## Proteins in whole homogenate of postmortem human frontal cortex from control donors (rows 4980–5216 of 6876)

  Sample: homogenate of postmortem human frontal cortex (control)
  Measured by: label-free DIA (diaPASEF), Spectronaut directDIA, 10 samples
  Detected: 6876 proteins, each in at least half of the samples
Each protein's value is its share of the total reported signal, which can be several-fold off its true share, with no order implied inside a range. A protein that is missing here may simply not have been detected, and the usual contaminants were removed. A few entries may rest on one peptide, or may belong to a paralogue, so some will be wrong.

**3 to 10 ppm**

| gene name | description |
| --- | --- |
| ABHD5 | 1-acylglycerol-3-phosphate O-acyltransferase ABHD5 |
| ABLIM3 | Actin-binding LIM protein 3 |
| ACAP3 | Arf-GAP with coiled-coil, ANK repeat and PH domain-containing protein 3 |
| ACBD3 | Golgi resident protein GCP60 |
| ACSM5 | Acyl-coenzyme A synthetase ACSM5, mitochondrial |
| ADA2 | Adenosine deaminase 2 |
| ADCY1 | Adenylate cyclase type 1 |
| ADCY5 | Adenylate cyclase type 5 |
| ADORA1 | Adenosine receptor A1 |
| AMOT | Angiomotin |
| ANAPC4 | Anaphase-promoting complex subunit 4 |
| ANKRD13D | Ankyrin repeat domain-containing protein 13D |
| APOA2 | Apolipoprotein A-II |
| AQR | RNA helicase aquarius |
| ARHGEF17 | Rho guanine nucleotide exchange factor 17 |
| ARL5A | ADP-ribosylation factor-like protein 5A |
| ARRDC1 | Arrestin domain-containing protein 1 |
| ARVCF | Splicing regulator ARVCF |
| ASAP3 | Arf-GAP with SH3 domain, ANK repeat and PH domain-containing protein 3 |
| ATAD1 | Outer mitochondrial transmembrane helix translocase |
| ATL2 | Atlastin-2 |
| ATN1 | Atrophin-1 |
| ATP13A1 | Endoplasmic reticulum transmembrane helix translocase |
| BID | BH3-interacting domain death agonist |
| BLTP3B | Bridge-like lipid transfer protein family member 3B |
| BSDC1 | BSD domain-containing protein 1 |
| C7 | Complement component C7 |
| C8A | Complement component C8 alpha chain |
| C9 | Complement component C9 |
| CACNA2D3 | Voltage-dependent calcium channel subunit alpha-2/delta-3 |
| CACNB2 | Voltage-dependent L-type calcium channel subunit beta-2 |
| CACNG8 | Voltage-dependent calcium channel gamma-8 subunit |
| CBARP | Voltage-dependent calcium channel beta subunit-associated regulatory protein |
| CBFB | Core-binding factor subunit beta |
| CBX6 | Chromobox protein homolog 6 |
| CCDC127 | Coiled-coil domain-containing protein 127 |
| CD5L | CD5 antigen-like |
| CDC23 | Cell division cycle protein 23 homolog |
| CDH11 | Cadherin-11 |
| CDK16 | Cyclin-dependent kinase 16 |
| CELF6 | CUGBP Elav-like family member 6 |
| CENPV | Centromere protein V |
| CHLSN | Protein cholesin |
| CHN2 | Beta-chimaerin |
| CLEC2L | C-type lectin domain family 2 member L |
| CMTM5 | CKLF-like MARVEL transmembrane domain-containing protein 5 |
| COA7 | Cytochrome c oxidase assembly factor 7 |
| COG7 | Conserved oligomeric Golgi complex subunit 7 |
| COMMD3 | COMM domain-containing protein 3 |
| CREBBP | CREB-binding protein |
| CRNKL1 | Crooked neck-like protein 1 |
| CSNK1G1 | Casein kinase I isoform gamma-1 |
| CTSV | Cathepsin L2 |
| CWC27 | Spliceosome-associated protein CWC27 homolog |
| DCTD | Deoxycytidylate deaminase |
| DEPDC5 | GATOR1 complex protein DEPDC5 |
| DGKI | Diacylglycerol kinase iota |
| DHX8 | ATP-dependent RNA helicase DHX8 |
| DMAP1 | DNA methyltransferase 1-associated protein 1 |
| DNAJC13 | DnaJ homolog subfamily C member 13 |
| DNAJC17 | DnaJ homolog subfamily C member 17 |
| DNASE1L1 | Deoxyribonuclease-1-like 1 |
| DNASE1L3 | Deoxyribonuclease gamma |
| DOC2B | Double C2-like domain-containing protein beta |
| DOCK10 | Dedicator of cytokinesis protein 10 |
| DPY30 | Protein dpy-30 homolog |
| DYNLT1 | Dynein light chain Tctex-type 1 |
| EFR3A | Protein EFR3 homolog A |
| ELAC1 | Zinc phosphodiesterase ELAC protein 1 |
| ELOA | Elongin-A |
| ENDOG | Endonuclease G, mitochondrial |
| EPB42 | Protein 4.2 |
| EPHB3 | Ephrin type-B receptor 3 |
| EPHB6 | Ephrin type-B receptor 6 |
| EXOC6 | Exocyst complex component 6 |
| EXOSC7 | Exosome complex component RRP42 |
| FAM107B | Protein FAM107B |
| FAM117B | Protein FAM117B |
| FAM234B | Protein FAM234B |
| FARP2 | FERM, ARHGEF and pleckstrin domain-containing protein 2 |
| FCN3 | Ficolin-3 |
| FGD4 | FYVE, RhoGEF and PH domain-containing protein 4 |
| FGGY | FGGY carbohydrate kinase domain-containing protein |
| FIG4 | Polyphosphoinositide phosphatase |
| FMNL1 | Formin-like protein 1 |
| FOCAD | Focadhesin |
| GATAD2B | Transcriptional repressor p66-beta |
| GBP2 | Guanylate-binding protein 2 |
| GGT1 | Glutathione hydrolase 1 proenzyme |
| GLUD2 | Glutamate dehydrogenase 2, mitochondrial |
| GRAMD2B | GRAM domain-containing protein 2B |
| GTF2F2 | General transcription factor IIF subunit 2 |
| HAX1 | HCLS1-associated protein X-1 |
| IFIT5 | Interferon-induced protein with tetratricopeptide repeats 5 |
| IFT56 | Intraflagellar transport protein 56 |
| INPPL1 | Phosphatidylinositol 3,4,5-trisphosphate 5-phosphatase 2 |
| IPO4 | Importin-4 |
| ISG15 | Ubiquitin-like protein ISG15 |
| ITM2C | Integral membrane protein 2C |
| IWS1 | Protein IWS1 homolog |
| KCNC2 | Voltage-gated potassium channel KCNC2 |
| KCND3 | A-type voltage-gated potassium channel KCND3 |
| KIF13B | Kinesin-like protein KIF13B |
| KPNA2 | Importin subunit alpha-1 |
| LAGE3 | EKC/KEOPS complex subunit LAGE3 |
| LAMP5 | Lysosome-associated membrane glycoprotein 5 |
| LIG3 | DNA ligase 3 |
| LIMA1 | LIM domain and actin-binding protein 1 |
| LNPEP | Leucyl-cystinyl aminopeptidase |
| LRCH4 | Leucine-rich repeat and calponin homology domain-containing protein 4 |
| LRP1B | Low-density lipoprotein receptor-related protein 1B |
| LRRC7 | Leucine-rich repeat-containing protein 7 |
| LRRTM3 | Leucine-rich repeat transmembrane neuronal protein 3 |
| LYAR | Cell growth-regulating nucleolar protein |
| MAD1L1 | Mitotic spindle assembly checkpoint protein MAD1 |
| MAIP1 | m-AAA protease-interacting protein 1, mitochondrial |
| MAK16 | Protein MAK16 homolog |
| MAP3K10 | Mitogen-activated protein kinase kinase kinase 10 |
| MBLAC1 | Metallo-beta-lactamase domain-containing protein 1 |
| MEAF6 | Chromatin modification-related protein MEAF6 |
| MFN2 | Mitofusin-2 |
| MOGS | Mannosyl-oligosaccharide glucosidase |
| MRPL28 | Large ribosomal subunit protein bL28m |
| MRPL35 | Large ribosomal subunit protein bL35m |
| MRPS12 | Small ribosomal subunit protein uS12m |
| MRPS30 | Large ribosomal subunit protein mL65 |
| MSRB3 | Methionine-R-sulfoxide reductase B3 |
| MT-ATP8 | ATP synthase F(0) complex subunit 8 |
| MT-ND4 | NADH-ubiquinone oxidoreductase chain 4 |
| MTUS2 | Microtubule-associated tumor suppressor candidate 2 |
| MYO9A | Unconventional myosin-IXa |
| MYOM2 | Myomesin-2 |
| NCLN | BOS complex subunit NCLN |
| NELFB | Negative elongation factor B |
| NICOL1 | NELL2-interacting cell ontogeny regulator 1 |
| NLE1 | Notchless protein homolog 1 |
| NLRX1 | NLR family member X1 |
| NOLC1 | Nucleolar and coiled-body phosphoprotein 1 |
| NOP2 | 28S rRNA (cytosine(4447)-C(5))-methyltransferase |
| NRIP3 | Nuclear receptor-interacting protein 3 |
| NSUN2 | RNA cytosine C(5)-methyltransferase NSUN2 |
| NUDT6 | Nucleoside diphosphate-linked moiety X motif 6 |
| NUP107 | Nuclear pore complex protein Nup107 |
| OGT | UDP-N-acetylglucosamine--peptide N-acetylglucosaminyltransferase 110 kDa subunit |
| OSBPL10 | Oxysterol-binding protein-related protein 10 |
| PBRM1 | Protein polybromo-1 |
| PDE4D | 3',5'-cyclic-AMP phosphodiesterase 4D |
| PHACTR2 | Phosphatase and actin regulator 2 |
| PI16 | Peptidase inhibitor 16 |
| PIGR | Polymeric immunoglobulin receptor |
| PIKFYVE | 1-phosphatidylinositol 3-phosphate 5-kinase |
| PIP4P2 | Type 2 phosphatidylinositol 4,5-bisphosphate 4-phosphatase |
| PIP5KL1 | Phosphatidylinositol 4-phosphate 5-kinase-like protein 1 |
| PLA2G15 | Lysosomal phospholipase A and acyltransferase |
| PLAT | Tissue-type plasminogen activator |
| PLBD1 | Phospholipase B-like 1 |
| PLEKHO1 | Pleckstrin homology domain-containing family O member 1 |
| PLPPR4 | Phospholipid phosphatase-related protein type 4 |
| POLB | DNA polymerase beta |
| POLR2I | DNA-directed RNA polymerase II subunit RPB9 |
| PPM1L | Protein phosphatase 1L |
| PRR4 | Proline-rich protein 4 |
| PTAR1 | Protein prenyltransferase alpha subunit repeat-containing protein 1 |
| PTP4A1 | Protein tyrosine phosphatase type IVA 1 |
| PYCARD | Apoptosis-associated speck-like protein containing a CARD |
| PYCR2 | Pyrroline-5-carboxylate reductase 2 |
| QRSL1 | Glutamyl-tRNA(Gln) amidotransferase subunit A, mitochondrial |
| RAB34 | Ras-related protein Rab-34 |
| RANBP2 | E3 SUMO-protein ligase RanBP2 |
| RAP2C | Ras-related protein Rap-2c |
| RCC1L | RCC1-like G exchanging factor-like protein |
| REL | Proto-oncogene c-Rel |
| RETREG2 | Reticulophagy regulator 2 |
| RFTN2 | Raftlin-2 |
| RIMKLA | N-acetylaspartylglutamate synthase A |
| RIMS4 | Regulating synaptic membrane exocytosis protein 4 |
| RNF114 | E3 ubiquitin-protein ligase RNF114 |
| RNF121 | E3 ubiquitin ligase RNF121 |
| RNF126 | E3 ubiquitin-protein ligase RNF126 |
| RPUSD2 | Pseudouridylate synthase RPUSD2 |
| RWDD4 | RWD domain-containing protein 4 |
| SDHAF2 | Succinate dehydrogenase assembly factor 2, mitochondrial |
| SEC16A | Protein transport protein Sec16A |
| SELENOT | Thioredoxin reductase-like selenoprotein T |
| SEMA4B | Semaphorin-4B |
| SESTD1 | SEC14 domain and spectrin repeat-containing protein 1 |
| SGCE | Epsilon-sarcoglycan |
| SH3D19 | SH3 domain-containing protein 19 |
| SHB | SH2 domain-containing adapter protein B |
| SLC18B1 | MFS-type transporter SLC18B1 |
| SLC25A18 | Mitochondrial glutamate carrier 2 |
| SLC25A25 | Mitochondrial adenyl nucleotide antiporter SLC25A25 |
| SLC39A12 | Zinc transporter ZIP12 |
| SLITRK1 | SLIT and NTRK-like protein 1 |
| SMAP | Small acidic protein |
| SMARCA5 | SWI/SNF-related matrix-associated actin-dependent regulator of chromatin subfamily A member 5 |
| SNAP23 | Synaptosomal-associated protein 23 |
| SPHK2 | Sphingosine kinase 2 |
| SREK1 | Splicing regulatory glutamine/lysine-rich protein 1 |
| SSH2 | Protein phosphatase Slingshot homolog 2 |
| SSR1 | Translocon-associated protein subunit alpha |
| STT3A | Dolichyl-diphosphooligosaccharide--protein glycosyltransferase subunit STT3A |
| STX2 | Syntaxin-2 |
| SUMF2 | Inactive C-alpha-formylglycine-generating enzyme 2 |
| TAMM41 | Phosphatidate cytidylyltransferase, mitochondrial |
| TANC2 | Protein TANC2 |
| TARS2 | Threonine--tRNA ligase, mitochondrial |
| TBK1 | Serine/threonine-protein kinase TBK1 |
| TCF20 | Transcription factor 20 |
| TCP11L1 | T-complex protein 11-like protein 1 |
| TERF2 | Telomeric repeat-binding factor 2 |
| TES | Testin |
| TIMP2 | Metalloproteinase inhibitor 2 |
| TM9SF2 | Transmembrane 9 superfamily member 2 |
| TMEM178B | Transmembrane protein 178B |
| TMEM65 | Transmembrane protein 65 |
| TRIM56 | E3 ubiquitin-protein ligase TRIM56 |
| TXN2 | Thioredoxin, mitochondrial |
| TYK2 | Non-receptor tyrosine-protein kinase TYK2 |
| UBE3C | Ubiquitin-protein ligase E3C |
| UBL3 | Ubiquitin-like protein 3 |
| UBR2 | E3 ubiquitin-protein ligase UBR2 |
| UBTD1 | Ubiquitin domain-containing protein 1 |
| UBXN10 | UBX domain-containing protein 10 |
| VAMP7 | Vesicle-associated membrane protein 7 |
| VSIG4 | V-set and immunoglobulin domain-containing protein 4 |
| VWC2 | Brorin |
| WDR4 | tRNA (guanine-N(7)-)-methyltransferase non-catalytic subunit WDR4 |
| WDR43 | WD repeat-containing protein 43 |
| YRDC | Threonylcarbamoyl-AMP synthase |
| ZC3H15 | Zinc finger CCCH domain-containing protein 15 |
| ZC3H4 | Zinc finger CCCH domain-containing protein 4 |
| ZCRB1 | Zinc finger CCHC-type and RNA-binding motif-containing protein 1 |
| ZFYVE28 | Lateral signaling target protein 2 homolog |
| ZNF330 | Zinc finger protein 330 |
| ZNF428 | Zinc finger protein 428 |
| ZNF512B | Zinc finger protein 512B |